**Gut amino acids and biogenic amines in new Apis mellifera foragers compared with newly emerged workers**

Honeybee workers switch from in-hive tasks to foraging outside the colony later in adult life. Pooled guts, with the crop removed, from new foragers collected one to two days after they began foraging were compared with guts from workers on the day of emergence. Foragers differ from newly emerged bees in age, gut microbiota and diet.

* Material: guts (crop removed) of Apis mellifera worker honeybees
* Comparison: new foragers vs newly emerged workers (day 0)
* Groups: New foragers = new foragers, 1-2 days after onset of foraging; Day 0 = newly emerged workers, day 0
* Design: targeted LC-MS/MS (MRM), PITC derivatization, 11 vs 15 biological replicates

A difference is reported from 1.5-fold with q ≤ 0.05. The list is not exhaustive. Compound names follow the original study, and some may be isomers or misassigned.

Of 23 compounds tested, 2 were higher and 5 lower in “New foragers” than in “Day 0”.

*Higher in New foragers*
Name	Fold change	Replicates agreeing
Tyramine	5.8×	10/11
Serotonin	1.5×	9/11

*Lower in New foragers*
Compound	Fold change	Replicates agreeing
Kynurenine	6.9×	11/11
Tryptophan	2.7×	11/11
Lysine	2.2×	11/11
Arginine	1.7×	10/11
Glycine	1.6×	10/11

Kynurenine and tryptophan are the most strongly decreased compounds, along with lysine, arginine and glycine. Tyramine and serotonin are higher. Because age, behaviour and diet all change together, the differences cannot be attributed to any one of them.